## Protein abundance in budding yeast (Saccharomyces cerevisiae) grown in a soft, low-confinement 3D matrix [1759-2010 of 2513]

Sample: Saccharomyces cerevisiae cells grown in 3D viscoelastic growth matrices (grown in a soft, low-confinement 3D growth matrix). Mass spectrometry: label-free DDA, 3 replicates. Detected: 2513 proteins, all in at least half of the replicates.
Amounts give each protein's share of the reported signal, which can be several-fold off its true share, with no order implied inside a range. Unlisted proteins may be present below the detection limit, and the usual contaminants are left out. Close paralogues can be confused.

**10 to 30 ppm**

| gene | protein |
| --- | --- |
| A0A2Z5V9Z9 | YGR122Wp-like protein |
| AOS1 | Aos1p |
| ARP9 | Actin-like protein ARP9 |
| ATF1 | Alcohol acetyltransferase |
| ATG21 | Atg21p |
| AWRI1631_101730 | non-chaperonin molecular chaperone ATPase |
| AWRI1631_102770 | YJR091Cp-like protein |
| AWRI1631_112280 | Large ribosomal subunit protein mL50 |
| AWRI1631_141770 | DNA-directed RNA polymerase III subunit |
| AWRI1631_30810 | YCR023Cp-like protein |
| AWRI1631_40670 | YDL173Wp-like protein |
| AWRI1631_44570 | Large ribosomal subunit protein uL5m |
| AWRI1631_71090 | YGL145Wp-like protein |
| AWRI1631_74480 | YGR229Cp-like protein |
| AWRI1631_90300 | YIL136Wp-like protein |
| BET3 | Trafficking protein particle complex subunit BET3 |
| BOI2 | BEM1-interacting protein 2 |
| BUD6 | Bud site selection protein 6 |
| C1Q_02297 | YGR117C-like protein |
| C1Q_04483 | YKL100C-like protein |
| CBF1 | Basic helix-loop-helix protein |
| CENPK1137D_1001 | Sft1p |
| CENPK1137D_1080 | threonine--tRNA ligase |
| CENPK1137D_1216 | Exocyst complex protein EXO70 |
| CENPK1137D_1700 | Histone acetyltransferase type B catalytic subunit |
| CENPK1137D_1900 | Mdl2p |
| CENPK1137D_1901 | Mmt2p |
| CENPK1137D_2033 | Aus1p |
| CENPK1137D_2117 | Nup1p |
| CENPK1137D_2243 | Her1p |
| CENPK1137D_2431 | Uncharacterized protein |
| CENPK1137D_2524 | mRNA stability protein |
| CENPK1137D_2746 | Bsc5p |
| CENPK1137D_2833 | HECT-type E3 ubiquitin transferase |
| CENPK1137D_2858 | YGL117Wp-like protein |
| CENPK1137D_2959 | Pdr1p |
| CENPK1137D_2976 | Transcription initiation factor IIF subunit beta |
| CENPK1137D_3337 | Ubiquitin thioesterase OTU |
| CENPK1137D_3381 | Deg1p |
| CENPK1137D_3403 | Autophagy-related protein 18 |
| CENPK1137D_3589 | Grx4p |
| CENPK1137D_3656 | Mnn1p |
| CENPK1137D_3657 | Nucleolar protein 16 |
| CENPK1137D_3725 | Dun1p |
| CENPK1137D_3734 | Ubx3p |
| CENPK1137D_3929 | Transmembrane 9 superfamily member |
| CENPK1137D_4069 | Mnn10p |
| CENPK1137D_4302 | YDR476C-like protein |
| CENPK1137D_4546 | Alkyl transferase |
| CENPK1137D_4768 | precorrin-2 dehydrogenase |
| CENPK1137D_4783 | Glucosidase II subunit alpha |
| CENPK1137D_4847 | Apm3p |
| CENPK1137D_4868 | Uncharacterized protein |
| CENPK1137D_5434 | Ribosome-recycling factor, mitochondrial |
| CENPK1137D_716 | Spa2p |
| CENPK1137D_719 | Orm2p |
| CFT1 | Protein CFT1 |
| CHD1 | Chromo domain-containing protein 1 |
| cox1 | Cytochrome c oxidase subunit 1 |
| DAP1 | Damage resistance protein |
| DUS3 | tRNA-dihydrouridine(47) synthase |
| EC1118_1D0_0716g | EC1118_1D0_0716p |
| EC1118_1D0_4104g | Gir2p |
| EC1118_1E8_0243g | Mak10p |
| EC1118_1E8_1057g | EC1118_1E8_1057p |
| EC1118_1E8_1299g | Sm protein B |
| EC1118_1G1_3884g | Prefoldin subunit 3 |
| EC1118_1G1_6106g | Slh1p |
| EC1118_1I12_0485g | MMS19 nucleotide excision repair protein |
| EC1118_1J19_0067g | DNA-directed RNA polymerase subunit |
| EC1118_1K5_0870g | Ltv1p |
| EC1118_1K5_1387g | U3 small nucleolar RNA-associated protein 11 |
| EC1118_1K5_1541g | Holocytochrome c-type synthase |
| EC1118_1K5_2542g | Small ribosomal subunit protein bS6m |
| EC1118_1L10_0529g | Bpt1p |
| EC1118_1M3_1189g | Ndc1p |
| EC1118_1M3_2256g | mRNA 3'-end-processing protein RNA14 |
| EC1118_1N18_0639g | Mrpl50p |
| EC1118_1N9_0727g | 1-phosphatidylinositol 4-kinase |
| EC1118_1O4_5611g | Gnt1p |
| ECM4 | Glutathione S-transferase omega-like 2 |
| EFM4 | Protein-lysine N-methyltransferase EFM4 |
| ENT1 | Epsin-like protein |
| FMN1 | Riboflavin kinase |
| GDE1 | Glycerophosphocholine phosphodiesterase GDE1 |
| GEA2 | ARF guanine-nucleotide exchange factor 2 |
| GND2 | 6-phosphogluconate dehydrogenase, decarboxylating |
| GNP1 | Gnp1p |
| GRX7 | Grx7p |
| GTB1 | Glucosidase 2 subunit beta |
| HSD1 | High-copy suppressor of sly1 defect |
| HSM3 | DNA mismatch repair protein HSM3 |
| HYS2 | DNA-directed DNA polymerase |
| IBA57 | Iba57p |
| K7_ARP7 | K7_Arp7p |
| K7_ATP12 | K7_Atp12p |
| K7_BPL1 | K7_Bpl1p |
| K7_BUR6 | K7_Bur6p |
| K7_ESF2 | Pre-rRNA-processing protein ESF2 |
| K7_GTS1 | K7_Gts1p |
| K7_HXT4 | K7_Hxt4p |
| K7_KCS1 | Kinase |
| K7_LAG2 | K7_Lag2p |
| K7_LSM2 | LSM complex subunit LSm2 |
| K7_MAD2 | K7_Mad2p |
| K7_MDH2 | malate dehydrogenase |
| K7_MET2 | K7_Met2p |
| K7_MRPL31 | Large ribosomal subunit protein mL60 |
| K7_MRPL39 | Large ribosomal subunit protein bL33m |
| K7_MRPS16 | K7_Mrps16p |
| K7_MYO4 | K7_Myo4p |
| K7_RPB10 | DNA-directed RNA polymerases I, II, and III subunit RPABC5 |
| K7_RPB8 | DNA-directed RNA polymerases I, II, and III subunit RPABC3 |
| K7_RSM26 | K7_Rsm26p |
| K7_SEC12 | Guanine nucleotide-exchange factor SEC12 |
| K7_SET7 | Ribosomal lysine N-methyltransferase 4 |
| K7_SGN1 | K7_Sgn1p |
| K7_TAF5 | K7_Taf5p |
| K7_YBL107C | K7_Ybl107cp |
| K7_YBR241C | K7_Ybr241cp |
| K7_YDR109C | K7_Ydr109cp |
| K7_YLR287C | K7_Ylr287cp |
| KEL2 | Kel2p |
| KRE5 | Killer toxin resistant protein |
| LCP5 | U3 small nucleolar ribonucleoprotein protein LCP5 |
| LSB5 | Las17p binding protein |
| LSM1 | U6 snRNA-associated Sm-like protein LSm1 |
| MED5 | Mediator of RNA polymerase II transcription subunit 5 |
| MGR1 | Mitochondrial inner membrane i-AAA protease complex subunit MGR1 |
| MRD1 | Multiple RNA-binding domain-containing protein 1 |
| NPR1 | Nitrogen permease reactivator protein |
| OCA1 | Putative tyrosine-protein phosphatase OCA1 |
| ODC1 | 2-oxodicarboxylate transporter |
| OPI3 | Phosphatidyl-N-methylethanolamine N-methyltransferase |
| PAN3 | PAN2-PAN3 deadenylation complex subunit PAN3 |
| PBA1 | Pba1p |
| PDH1 | Prpd-like protein |
| PHO13 | 4-nitrophenylphosphatase |
| PPZ1 | Serine/threonine-protein phosphatase |
| PRE7 | Proteasome subunit beta type-6 |
| RGI1 | Respiratory growth induced protein 1 |
| RPB4 | RPB4 isoform 1 |
| RRP15 | Ribosomal RNA processing protein |
| RRP45 | Exosome complex component RRP45 |
| RUP1 | Rup1p |
| SAP190 | SIT4-associating protein SAP190 |
| SBH1 | Protein transport protein |
| SCD6 | Suppressor of clathrin deficiency |
| SCRG_00156 | NADPH:adrenodoxin oxidoreductase, mitochondrial |
| SCRG_00936 | Ribosome biogenesis protein SLX9 |
| SCRG_01187 | Protein YIP4 |
| SCRG_01684 | Carbamoyl phosphate synthase arginine-specific small chain |
| SCRG_01818 | tRNA-dihydrouridine(16/17) synthase |
| SCRG_01910 | Bud site selection protein 22 |
| SCRG_02351 | Ribosome biogenesis protein NOP53 |
| SCRG_02522 | Protein SNI1 |
| SCRG_03662 | U3 small nucleolar ribonucleoprotein protein MPP10 |
| SCRG_03933 | Flavoprotein domain-containing protein |
| SCRG_04464 | Prefoldin subunit 2 |
| SCRG_04899 | Elongator complex protein 5 |
| SCRG_05045 | RNA exonuclease |
| SCRG_05122 | glucan endo-1,3-beta-D-glucosidase |
| SCRG_05152 | protein-tyrosine-phosphatase |
| SCRG_05277 | PH domain-containing protein |
| SCRG_05326 | Sugar utilization regulatory protein IMP2 |
| SCRG_05575 | Tyrosine-protein phosphatase CDC14 |
| SCRG_05618 | Choline/carnitine acyltransferase domain-containing protein |
| SCY_1270 | Conserved protein |
| SCY_1582 | Conserved protein |
| SCY_2489 | Conserved protein |
| SCY_4387 | Conserved protein |
| SCY_4826 | Conserved protein |
| SEC5 | Exocyst complex component SEC5 |
| SHE4 | Conserved protein |
| SRB2 | Mediator of RNA polymerase II transcription subunit 20 |
| SSA3 | Stress-seventy subfamily A ATPase |
| STE20 | Serine/threonine-protein kinase STE20 |
| SUR7 | Conserved protein |
| SVL3 | Conserved protein |
| SWA2 | Auxilin-like clathrin uncoating factor SWA2 |
| TBF1 | TTAGGG repeat binding factor |
| TCB2 | Conserved protein |
| TFB1 | Tfb1p |
| UBC8 | Ubiquitin-conjugating enzyme E2-24 kDa |
| URB2 | Conserved protein |
| VIN7_0019 | Endoplasmic reticulum-Golgi intermediate compartment protein |
| VIN7_0292 | YBR137W-like protein |
| VIN7_0432 | Ctp1p |
| VIN7_0560 | Guanine nucleotide-exchange factor SEC12 |
| VIN7_0599 | Adenylate kinase isoenzyme 6 homolog |
| VIN7_0601 | DNA ligase |
| VIN7_10082 | Cell division control protein 31 |
| VIN7_1604 | Exocyst complex component SEC15 |
| VIN7_1989 | Small ribosomal subunit protein mS33 |
| VIN7_2145 | Inositol-1-monophosphatase |
| VIN7_2364 | 2-(3-amino-3-carboxypropyl)histidine synthase subunit 1 |
| VIN7_2419 | General negative regulator of transcription subunit |
| VIN7_2435 | Snl1p |
| VIN7_2831 | Mitochondrial intermembrane space import and assembly protein 40 |
| VIN7_2868 | Signal recognition particle receptor subunit beta |
| VIN7_2968 | Ptm1p |
| VIN7_3042 | Uth1p |
| VIN7_3870 | E3 ubiquitin-protein ligase PEP5 |
| VIN7_4249 | tRNA-dihydrouridine synthase |
| VIN7_4477 | Protein HIR |
| VIN7_4573 | YOR152C-like protein |
| VIN7_5022 | Ncr1p |
| VIN7_5172 | Vacuolar protein sorting-associated protein 4 |
| VIN7_5205 | Rep1p |
| VIN7_5845 | Protein RER1 |
| VIN7_5973 | ditrans,polycis-polyprenyl diphosphate synthase [(2E,6E)-farnesyldiphosphate specific] |
| VIN7_7000 | eIF-2-alpha kinase activator GCN1 |
| VIN7_7716 | GTP-binding protein RHO3 |
| VIN7_7966 | Iml2p |
| VIN7_8781 | Protein transport protein SEC22 |
| VIN7_9948 | Ras1p |
| VPS68 | Vacuolar sorting protein |
| YBR096W | Probable thioesterase YBR096W |
| YGL159W | Uncharacterized protein YGL159W |
| YSC84 | Conserved protein |

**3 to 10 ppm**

| gene name | name |
| --- | --- |
| ABZ1 | aminodeoxychorismate synthase |
| APS3 | AP complex subunit sigma |
| AWRI1631_152560 | YOR094Wp-like protein |
| AWRI1631_23370 | Alpha N-terminal protein methyltransferase 1 |
| C1Q_03521 | YCL047C-like protein |
| CENPK1137D_2598 | Small ribosomal subunit protein uS13m |
| CENPK1137D_3002 | Mitochondrial import inner membrane translocase subunit Tim21 |
| CENPK1137D_4498 | Large ribosomal subunit protein bL32m |
| EC1118_1K5_1046g | Pmu1p |
| EC1118_1O4_0980g | Atp19p |
| EC1118_1P2_0166g | Apm1p |
| ENA6 | P-type Na(+) transporter |
| K7_HMT1 | K7_Hmt1p |
| K7_PIH1 | K7_Pih1p |
| K7_RSM28 | K7_Rsm28p |
| K7_SLM4 | K7_Slm4p |
| MCM2 | DNA replication licensing factor MCM2 |
| MRPL17 | Large ribosomal subunit protein mL46 |
| NYV1 | Vacuolar v-SNARE NYV1 |
| OSH3 | Oxysterol-binding protein homolog 3 |
| POL3 | DNA polymerase |
| RRP46 | RRP46 isoform 1 |
| SCRG_03095 | non-specific serine/threonine protein kinase |
| SCRG_05120 | Proline dehydrogenase |
| SET5 | Histone-lysine N-methyltransferase SET5 |
| SOP4 | Protein SOP4 |
| SPE2 | S-adenosylmethionine decarboxylase proenzyme |
| TIM12 | Mitochondrial import inner membrane translocase subunit TIM12 |
| TSR2 | Pre-rRNA-processing protein TSR2 |
| VIN7_1161 | Vps60p |
| VIN7_1832 | 1,3-beta-glucan synthase |
| VIN7_4346 | YOL107W-like protein |